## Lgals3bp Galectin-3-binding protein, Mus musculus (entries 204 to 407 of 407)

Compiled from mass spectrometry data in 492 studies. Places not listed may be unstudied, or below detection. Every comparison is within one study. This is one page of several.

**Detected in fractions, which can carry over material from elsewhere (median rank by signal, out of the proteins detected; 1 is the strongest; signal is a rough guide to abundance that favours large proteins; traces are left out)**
• B16-F1R2 cells, extracellular vesicles [#36 of 1500 (1 study)]
• cancer-associated fibroblasts, culture medium [#76 of 3400 (1 study)]
• cultured cancer cell lines, extracellular vesicles [#79 of 1400 (1 study)]
• B16-F1 cells, extracellular vesicles [#82 of 1500 (1 study)]
• HCA1 hepatocellular carcinoma cells, extracellular vesicles [#59 of 560 (1 study)]
• feces, extracellular proteins (Mus musculus with microbial community) [#57 of 370 (1 study)]
• Renca cells, extracellular vesicles [#93 of 840 (1 study)]
• spleen macrophages, culture medium [#59 of 280 (1 study)]
• dermal fibroblasts, culture medium [#81 of 510 (3 studies, 40 to 180)]
• gonadal white adipocytes, culture medium [#300 of 6900 (1 study)]
• RAW264.7 cells, culture medium [#97 of 680 (1 study)]
• MC3T3-E1 osteoblasts, extracellular vesicles [#96 of 650 (1 study)]
• RAW264.7 cells, exosomes [#110 of 790 (1 study)]
• 3T3-J2 fibroblasts, culture medium [#130 of 1100 (1 study)]
• prostate dorsolateral lobe, extracellular matrix [#140 of 1200 (1 study)]
• prostate organoids, culture medium [#81 of 310 (1 study)]
• B16-F10 cells, extracellular vesicles [#210 of 1400 (2 studies, 120 to 300)]
• iKras PDAC cells, RNA-bound proteins (OOPS interface) [#260 of 2200 (1 study)]
• fibroblasts, culture medium [#240 of 1900 (2 studies, 140 to 340)]
• primary hepatocytes, culture medium [#320 of 2900 (1 study)]
• macrophages, ribosomes [#230 of 1400 (1 study)]
• pancreatic cancer cell lines, culture medium [#170 of 650 (1 study)]
• adipocytes, extracellular vesicles [#280 of 1800 (1 study)]
• astrocytes, culture medium [#390 of 3400 (1 study)]
• blood plasma, extracellular vesicles [#200 of 670 (1 study)]
• Melan-A cells, extracellular vesicles [#240 of 830 (1 study)]
• brown adipocytes, mitochondria [#470 of 3200 (1 study)]
• bone marrow-derived macrophages, culture medium [#310 of 1200 (1 study)]
• bone marrow, membranes [#860 of 8500 (1 study)]
• lung, extracellular vesicles [#560 of 2600 (1 study)]
• cortical cultures, culture medium [#540 of 2500 (1 study)]
• MC38 cells, culture medium [#490 of 1800 (1 study)]
• primary myoblasts, cytoplasm [#730 of 3800 (1 study)]
• dermal microvascular endothelial cells, extracellular vesicles [#700 of 3300 (1 study)]
• SCLC cells, extracellular vesicles [#620 of 2300 (1 study)]
• bone marrow-derived dendritic cells, phagosomes [#630 of 2300 (1 study)]
• T-cell blasts, T-cell immunological synaptosomes [#830 of 3300 (1 study)]
• MH-S cells, extracellular vesicles [#970 of 4300 (1 study)]
• bone marrow, cytoplasm [#1500 of 7300 (1 study)]
• liver, cytoplasm [#1500 of 6600 (1 study)]
• brain microvessels, microvascular fragments [#1800 of 9100 (1 study)]
• mesothelial cells, membranes [#1700 of 6000 (1 study)]
• small intestinal epithelial cells, membranes [#1800 of 6400 (1 study)]

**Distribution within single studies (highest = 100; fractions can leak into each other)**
• mesangial cells 100, glomerular endothelial cells 35
• lung 100, thymus 9, spleen 9, kidney 5
• cultured microglia 100, microglia 5, BV-2 cells 1
• liver 100, kidney 57, brain 41
• subcutaneous white adipose tissue 100, gonadal adipose tissue 87, small intestine 51, kidney 48, down to brain 6
• fractions of 4T1 cells: small extracellular vesicles 100, motile vesicles 4, 2800 g pellet 2, large extracellular vesicles 2, down to blebbisomes 1

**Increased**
• low-quality vs standard-quality feeder layer, medium at 6 h — conditioned medium of lethally irradiated mouse 3T3-J2 fibroblast feeder cells — 4.1× (n=3)
• low-quality vs standard-quality feeder layer, medium at 16 h — conditioned medium of lethally irradiated mouse 3T3-J2 fibroblast feeder cells — 3.4× (n=3)
• Lactobacillus reuteri lysate vs untreated, day 8 of differentiation — 3T3-L1 adipocytes differentiated in culture — 2.5× (n=4)
• Myc knockout vs control — splenic follicular B cells from mice, sorted and activated in culture with anti-IgM and IL-4 for 24 h — 1.9× (n=3)
• high-fat diet vs normal chow diet — aorta arch of adult male Ldlr-/- mice — 7.4× (n=5)
• LPS + IL-4 stimulation vs naive — primary B cells from mouse lymph nodes, activated in culture — 22× (n=3)
• LPS and IL-4 (24 h) vs naive — CD19+ B cells sorted from lymph nodes of adult C57BL/6 mice — 6.4× (n=3)
• 5 days after Trypanosoma brucei brucei infection vs before infection, in haptoglobin-knockout mice — blood plasma of haptoglobin-knockout mice — 4.1× (n=4)
• 12 days after Trypanosoma brucei brucei infection vs before infection, in haptoglobin-knockout mice — blood plasma of haptoglobin-knockout mice — 2.1× (n=3)
• GATA-2 -77 enhancer mutant vs wild type — FACS-sorted blood progenitor cells from mice — 2.2× (n=3)
• H. pylori gavage (4 weeks) vs water gavage — serum of mice — 2.2× (n=6)
• Compound 27 Elovl1 inhibitor (5 days) vs vehicle — cytoplasmic fraction of bone marrow cells from INR leukemic mice co-cultured with bone marrow endothelial cells — 2× (n=3)
• Compound 27 Elovl1 inhibitor (7 days) vs vehicle — membrane fraction of bone marrow cells from INR leukemic mice co-cultured with bone marrow endothelial cells — 1.9× (n=3)
• M1 polarisation vs M0, wild-type macrophages — conditioned medium (secretome) of cultured wild-type mouse bone marrow-derived macrophages — 4.3× (n=4)
• M1 polarisation vs M0, c-Rel knockout macrophages — conditioned medium (secretome) of cultured c-Rel knockout mouse bone marrow-derived macrophages — 2.8× (n=4)
• LPS (10 ng/ml, 24 h) vs untreated — bone marrow-derived macrophages differentiated in vitro with M-CSF from C57BL/6J mice — 1.5× (n=4)
• LPS vs vehicle — brains of adult mice — 3.5× (n=5)
• 24 h starvation vs untreated — cultured Kras-driven mouse cancer cells (PMXS vector control line) — 1.3× (n=3)
• 18 months vs 3 months of age, A30P transgenic — cerebrospinal fluid of mice — 1.9× (n=6)
• DSS colitis day 10 vs healthy — decellularized extracellular matrix of colon from mice — 2.7× (n=5)
• DSS colitis day 38 vs healthy — decellularized extracellular matrix of colon from mice — 2.4× (n=5)
• DSS colitis day 80 vs healthy — decellularized extracellular matrix of colon from mice — 2.4× (n=5)
• lysolecithin lesion at 7 dpi vs no injection — corpus callosum of mice — quantified only in 7 dpi (n=4)
• lysolecithin lesion at 14 dpi vs no injection — corpus callosum of mice — quantified only in 14 dpi (n=5)
• treated vs untreated — distal colon of mice — 3× (n=8)
• 2'-fucosyllactose supplementation vs none, both on a high-fat diet — faeces of mice — 1.8× (n=9)
• heterozygous Chchd10 mutant knock-in vs wild type — heart tissue of mice — 1.4× (n=4)
• LPS (24 h) vs untreated, in wild type cells — immortalized adult-derived mouse microglial (IMG) cells — 3.6× (n=3)
• LPS (24 h) vs untreated, in Kdm5b knockout cells — immortalized adult-derived mouse microglial (IMG) cells — 2.6× (n=3)
• Pam3CSK4 (100 ng/mL, 6 h) vs untreated — immortalized bone-marrow-derived macrophages from mice — 2.1× (n=3)
• transfected Kdo2-lipid A (1 ng/mL, 24 h) vs untreated — immortalized bone-marrow-derived macrophages from mice — 2× (n=3)
• Pam3CSK4 priming then transfected Kdo2-lipid A vs untreated — immortalized bone-marrow-derived macrophages from mice — 3.3× (n=3)
• Pam3CSK4 priming then transfected lipid IVa vs untreated — immortalized bone-marrow-derived macrophages from mice — 2.1× (n=3)
• LPS (24 h) vs untreated, in MARCKS knockout cells — immortalized mouse macrophages with CRISPR MARCKS knockout — 2.5× (n=3)
• high-fat diet-induced obesity vs chow-fed control — inguinal white adipose tissue of adult male C57BL/6J mice — 1.8× (n=5)
• wild-type Citrobacter rodentium infection vs uninfected — intestinal epithelial cells isolated from the colon of mice — 1.4× (n=2)
• Keap1 knockdown vs wild type — mitochondria-enriched fractions from early-passage intestinal organoids of C57BL/6 mice — 2.1× (n=3)
• differentiated enterocyte-like state (Wnt inhibition with IWP-2) vs crypt-like state (Wnt stimulation with CHIR99021) — mini-gut organoids grown from mouse Lgr5+ intestinal stem cells in Matrigel — 3× (n=3)
• differentiated (Wnt inhibition, IWP-2) vs crypt-like (Wnt stimulation, CHIR99021) — mini-gut organoids grown in Matrigel from mouse Lgr5+ intestinal stem cells — 3× (n=3)
• Mycobacterium tuberculosis infection (MOI 5, 24 h) vs uninfected — J774.2 mouse macrophage cells — 1.9× (n=3)
• unilateral ureteral obstruction vs sham operation — kidney of adult mice — 98× (n=5)
• sepsis-associated acute kidney injury vs sepsis without kidney injury, both 24 h after LPS — kidney of adult male C57BL/6 mice — 1.5× (n=6)
• liver-specific Uox knockout vs control — kidney of mice with hepatocyte-specific Uox deletion and control mice — 2.8× (n=6)
• high-fat diet, L-NAME and chronic hypoxia vs standard chow diet — left ventricle of adult mice — 2× (n=5)
• chronic hypoxia added to high-fat diet and L-NAME vs high-fat diet and L-NAME alone — left ventricle of adult mice — 1.9× (n=5)
• DEN-induced tumor vs saline-treated liver — mitochondria isolated from liver of adult C3H/HeJ mice — 1.9× (n=8)
• DEN-induced tumor vs nontumor tissue of DEN-treated mice — mitochondria isolated from liver of adult C3H/HeJ mice — 2× (n=9)
• CDAHFD vs regular chow — liver of mice — 2.5× (n=6)
• 2% cholesterol vs none, both Coasy ASO on CDAHFD — liver of mice — 1.7× (n=6)
• CCl4 vs olive oil control — liver of male C57BL/6 mice — 1.6× (n=3)
• HPRT1 DsiRNA lipid nanoparticles vs no lipid nanoparticles, wild type — liver of mice — 3.5× (n=3)
• HPRT1 DsiRNA lipid nanoparticles vs no lipid nanoparticles, LDLR knockout — liver of mice — 3.1× (n=3)
• advanced NASH (fibrotic) vs normal — liver of mice — 1.5× (n=8)
• hepatocyte-specific Atg7 knockout vs control — cytoplasmic fraction of livers from 3-month-old C57BL/6 mice — 2.3×
• hepatocyte Atg7 knockout with p62 S351A vs control — cytoplasmic fraction of livers from 3-month-old C57BL/6 mice — 1.8×
• hepatocyte Atg7 knockout with p62 T352A vs control — cytoplasmic fraction of livers from 3-month-old C57BL/6 mice — 2.1×
• ACE2 knockout vs wild type — liver of adult mice — 1.3× (n=4)
• partial hepatectomy vs control — liver of mice — 2× (n=7)
• with gut microbiota vs germ-free, both fed high oleic safflower oil diet — liver of mice — 1.5× (n=5)
• high-fat diet vs normal chow diet — liver of mice — 1.6× (n=8)
• H5N1 NS1 mutant (7 d) vs mock — lungs of 22-week-old C57BL/6J mice — quantified only in H5N1 NS1 7 d (n=3)
• LPS vs saline control — lung of adult male C57BL/6 mice — 2.5× (n=3)
• LPS plus insulin vs saline control — lung of adult male C57BL/6 mice — 2.7× (n=3)
• bleomycin-induced fibrosis at day 28 vs healthy day 0 — lung tissue of mice — 1.8× (n=4)
• bleomycin vs saline, in Vcan heterozygous mice — lung tissue of mice — 4.3× (n=3)
• bleomycin (21 days) vs PBS, in wild type — lung of adult C57BL/6J mice — 1.4× (n=3)
• Ba-EVs (periodontitis model) vs control EVs — extracellular vesicles from mouse macrophage cultures — 2.4× (n=3)
• LPS (100 ng/ml, 24 h) vs untrained — macrophages differentiated in culture from mouse Hoxb8 progenitors with M-CSF — 3.1× (n=4)
• poly(I:C) (10 µg/ml, 24 h) vs untrained — macrophages differentiated in culture from mouse Hoxb8 progenitors with M-CSF — 3.8× (n=4)
• IL-4 vs untreated — cultured primary mouse mast cells — 2× (n=4)
• IgE and IL-4 vs untreated — cultured primary mouse mast cells — 1.6× (n=4)
• IL-4 and IL-33 vs untreated — cultured primary mouse mast cells — 3.4× (n=4)
• IgE, IL-4 and IL-33 vs untreated — cultured primary mouse mast cells — 3× (n=4)
• day 21 vs day 7 of osteogenic differentiation — matrix vesicles isolated from extracellular matrix of MC3T3-E1 mouse osteoblast cultures — 2.1× (n=3)
• APP NL-G-F knock-in vs wild type, 6 months old — CD11b-positive microglia isolated from cerebrum of mice — 2.4× (n=3)
• APP NL-G-F knock-in vs wild type, 12 months old — CD11b-positive microglia isolated from cerebrum of mice — 2.3× (n=3)
• Cln3Δex7/8 homozygous vs control, at 12 months of age — acutely isolated (CD11b MACS) microglia from mice — 2× (n=4)
• human P301L tau AAV vs control AAV, without prior alcohol — FACS-sorted microglia from brains of adult C57BL/6 mice — 1.9× (n=15)
• cerulein-induced acute pancreatitis vs sham — pancreas of mice — 1.8× (n=6)
• treated vs untreated — proximal colon of mice — 2× (n=8)
• IFN-γ and LPS (24 h) vs untreated — mouse RAW264.7 macrophage cell line — 2.9× (n=3, technical repeats)
• IFN-γ activation vs resting — phagosomes isolated from RAW264.7 mouse macrophages — 4.2× (n=3)
• LPS vs untreated, in ROSA control knockout cells — RAW264.7-Dox-Cas9 mouse macrophage cells with Cas9 induced by doxycycline — 2.1× (n=3)
• Mycobacterium abscessus infection vs uninfected — microvesicles isolated from culture medium of mouse RAW 264.7 macrophages — 1.9× (n=3)
• LPS (24 h) vs untreated — mouse RAW 264.7 macrophage cells — 1.7× (n=3)
• high-fat diet, L-NAME and chronic hypoxia vs standard chow diet — right ventricle of adult mice — 2.1× (n=4)
• chronic hypoxia vs standard chow diet (normoxia) — right ventricle of adult mice — 1.9× (n=4)
• chronic hypoxia added to high-fat diet and L-NAME vs high-fat diet and L-NAME alone — right ventricle of adult mice — 2× (n=5)
• 4 weeks of hormone pellet vs before treatment — urine of mice — 3× (n=8)

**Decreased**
• trametinib plus nintedanib (3 days) vs untreated — secreted proteins in concentrated culture supernatant of mouse 9091 pancreatic cancer cells — 3.9× (n=3)
• trametinib plus nintedanib (7 days) vs untreated — secreted proteins in concentrated culture supernatant of mouse 9091 pancreatic cancer cells — 6.1× (n=3)
• anti-CD40 (40 h) vs naive — B cells purified from lymph nodes of adult C57BL/6 mice — quantified only in naive (n=3)
• anti-IgM (40 h) vs naive — B cells purified from lymph nodes of adult C57BL/6 mice — quantified only in naive (n=3)
• chronic inflammation vs control, in CD11b-low precursors — Ly6C-high CD11b-low monocytes (homeostatic osteoclast precursors) sorted from bone marrow of mice — 1.6× (n=4)
• 1 µM angiotensin II vs control — small extracellular vesicles from mouse brain endothelial cells — 2.7× (n=3)
• Igf2 GGCT motif deletion vs wild type — C2C12 mouse myoblast cell lysates — 2.6×
• FOXK1 overexpression vs empty vector, both activated with CD3/CD28 for 24 h — primary CD4+ T cells from mice transduced with a Foxk1 vector vs primary CD4+ T cells from mice transduced with an empty vector — 1.7× (n=4)
• FOXK1 overexpression vs empty vector, both activated with CD3/CD28 for 48 h — primary CD4+ T cells from mice transduced with a Foxk1 vector vs primary CD4+ T cells from mice transduced with an empty vector — 1.9× (n=4)
• CD3/CD28 activation for 24 h vs non-stimulated, empty vector — primary CD4+ T cells from mice transduced with an empty vector — 1.6× (n=4)
• CD3/CD28 stimulation for 48 h vs not stimulated, Foxk1 knockout — CD8+ T cells from wild-type mice — 2.8× (n=4)
• C. rodentium-attached vs non-attached cells, wild-type infection at 6 dpi — EpCAM+ colonic epithelial cells sorted from distal colon of C57BL/6 mice — 1.5× (n=3)
• C. rodentium-attached vs non-attached cells, CRM12 infection at 6 dpi — EpCAM+ colonic epithelial cells sorted from distal colon of C57BL/6 mice — 1.3× (n=3)
• TCR restimulation (4 h) vs unstimulated — cytotoxic CD8+ T cells (CTL) generated in culture from P14 TCR-transgenic mouse lymphocytes — 2.9× (n=3)
• anti-CD3 restimulation (4.5 h) vs IL-2 maintained unstimulated, both untreated — mouse cytotoxic T lymphocytes (CD8+ effector T cells) expanded in culture — 1.7× (n=4)
• Lonp1 siRNA knockdown vs non-targeting siRNA, both in Clpp knockout cells — immortalized mouse embryonic fibroblasts — 1.7× (n=3)
• high-fat diet vs control diet — faeces of mice — 1.6× (n=9)
• medium from Atg7 knockout adipocytes vs medium from wild type adipocytes, both on high-fat diet — medium conditioned for 24 h by gonadal white adipose tissue adipocytes from high-fat-diet-fed mice — 3.8× (n=4)
• CCDC134 knockout vs control sgRen — Hoxb8-immortalized myeloid progenitors from C57BL/6 mice differentiated into macrophages in culture — 2.6× (n=4)
• Kdm5b knockout pool vs wild type — immortalized adult-derived mouse microglial (IMG) cells — 3.5× (n=3)
• Kdm5b knockout pool vs wild type, both untreated — immortalized adult-derived mouse microglial (IMG) cells — 3.7× (n=3)
• Kdm5b knockout pool vs wild type, both with 50 mM ethanol for 24 h — immortalized adult-derived mouse microglial (IMG) cells — 5× (n=3)
• Kdm5b knockout pool vs wild type, both with interleukin-4 for 24 h — immortalized adult-derived mouse microglial (IMG) cells — 3.3× (n=3)
• Kdm5b knockout pool vs wild type, both with LPS for 24 h — immortalized adult-derived mouse microglial (IMG) cells — 4.9× (n=3)
• differentiated enterocyte-like state (Wnt inhibition with IWP-2) vs crypt-like state (Wnt stimulation with CHIR99021) — culture medium of mini-gut organoids grown from mouse Lgr5+ intestinal stem cells — 2.4× (n=2)
• Slc33a1 knockout with empty vector vs Slc33a1 cDNA add-back — Slc33a1 knockout KPK mouse lung cancer cells — 1.4× (n=3)
• Slc6a6 (TauT) knockout vs wild type — Lin-negative leukemia stem cells sorted from spleens of leukemic mice — 1.6× (n=5)
• MARCH1 overexpression vs control vector — cell-surface proteins captured from mouse M1 myeloid leukemia cells — 3.1× (n=5)
• monocytic MDSC vs TAM — purified monocytic myeloid-derived suppressor cells differentiated ex vivo from bone marrow of C57BL/6 mice vs ex vivo differentiated bone marrow-derived myeloid cells of C57BL/6 mice cultured in B16F0-MCSF conditioned medium — 9× (n=3)
• BB94 vs DMSO — conditioned medium of cultured pancreatic cancer cells derived from KPCP mouse tumors — 1.8× (n=3)
• siRNA knockdown vs negative control siRNA — cultured NG2-positive pericytes from mouse skin — 1.5× (n=3)
• 24 h 2D culture of primary hepatocytes vs whole liver — primary hepatocytes isolated from liver of adult male C57BL/6NTac mice and 2D-cultured vs liver of adult male C57BL/6NTac mice — 1.9× (n=8)
• Psmb7 knockout vs ROSA control knockout, both stimulated with LPS — RAW264.7-Dox-Cas9 mouse macrophage cells with Cas9 induced by doxycycline — 1.9× (n=3)
• high-fat diet in low responders vs control diet — subcutaneous white adipose tissue of adult male C57BL/6 mice — 1.7× (n=5)

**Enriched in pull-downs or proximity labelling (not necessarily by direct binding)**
• APEX2-CDK3 proximity labeling vs control AAV — biotin-phenol proximity-labeled streptavidin pull-downs from AAV-infected primary mouse cortical neurons — quantified only in APEX2-CDK3 (n=3)
• LysoTag lysosome IP vs mock IP, wild-type VPS35 — anti-HA pull-downs from immortalized mouse embryonic fibroblasts — 18× (n=6)
• LysoTag lysosome IP vs mock IP, VPS35 D620N — anti-HA pull-downs from immortalized mouse embryonic fibroblasts — 16× (n=6)
• LysoTag lysosome IP vs mock IP — anti-HA pull-downs from homozygous VPS35 D620N knock-in mouse embryonic fibroblasts — 6.5× (n=6)
• HRP-coated E. coli phagosome labeling vs unlabeled E. coli control — phagosome lumen proximity-labeling pull-downs from immortalized mouse bone marrow-derived macrophages — quantified only in HRP E. coli (n=3)
• LysoTag (L+) lysosome IP vs control (L-) IP — lysosome immunoprecipitates from liver of adult mice — 110× (n=3)
• biotin added vs no biotin, after yeast cell uptake — streptavidin pull-downs from mouse MuTuDC dendritic cells expressing TurboID-IRAP — quantified only in with biotin (n=4)
• TMEM192-3xHA anti-HA LysoIP vs untagged background, cells without human APOE — anti-HA lysosome immunoprecipitates from mouse Neuro-2a neuroblastoma cells — 53× (n=3)
• TMEM192-3xHA anti-HA LysoIP vs untagged background, cells expressing human APOE3 — anti-HA lysosome immunoprecipitates from mouse Neuro-2a neuroblastoma cells — 23× (n=3)
• TMEM192-3xHA anti-HA LysoIP vs untagged background, cells expressing human APOE4 — anti-HA lysosome immunoprecipitates from mouse Neuro-2a neuroblastoma cells — 10× (n=3)
• wild-type SFPQ pull-down vs empty vector — co-immunoprecipitations from mouse N2A cells expressing HA-tagged human SFPQ variants or empty vector — 3.7× (n=4)
• altSFPQ pull-down vs empty vector — co-immunoprecipitations from mouse N2A cells expressing HA-tagged human SFPQ variants or empty vector — 5× (n=4)
• TurboID-TTP pull-down vs TurboID alone, both after LPS for 4 h — streptavidin pull-downs of biotinylated proteins from mouse RAW264.7 macrophage cells expressing TurboID — 4.8× (n=3)

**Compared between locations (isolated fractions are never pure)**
• MoVes vs small EVs — extracellular vesicles from mouse 4T1 breast cancer cells — 25× lower (n=3)
• MoVes vs large EVs — extracellular vesicles from mouse 4T1 breast cancer cells — 2× higher (n=3)
• CD11b-high vs CD11b-low precursors, both from control mice — Mus musculus bone marrow monocytes — 2.7× higher (n=4)
• isolated brain endothelial cells vs full brain tissue — Mus musculus — 13× higher (n=4)
• cTECs vs mTECs — Mus musculus — 1.6× lower (n=3)
• distal vs proximal colon epithelium — Mus musculus — 1.5× lower (n=4)
• dorsal spinal cord vs dorsal root ganglia — Mus musculus — 2.3× lower (n=6)
• kidney vs brain — Mus musculus — 1.4× higher (n=2)
• kidney vs liver, ZT7 — Mus musculus nuclear extract — 1.6× lower (n=3)
• liver vs brain — Mus musculus — 2.4× higher (n=2)
• lung vs kidney — Mus musculus — 19× higher (n=3)
• lung vs liver, ZT7 — Mus musculus nuclear extract — 3.3× higher (n=3)
• lung vs liver, ZT10 — Mus musculus nuclear extract — 3× higher (n=3)
• mesangial cells vs endothelial cells — Mus musculus — 2.9× higher (n=5)
• sorted mast cells vs total peritoneal exudate cells — Mus musculus — 6.4× higher (n=6)
• preCFU-E vs preMegE, both wild type — Mus musculus — 1.8× lower (n=3)
• TIS vs parental cell lysate — Mus musculus T-cell blasts — 1.5× lower (n=3)
• TIS vs parental cell lysate — Mus musculus T-cell blasts — 3.8× higher (n=3)
• exosomes vs parental cell lysate — Mus musculus T-cell blasts — 2× higher (n=3)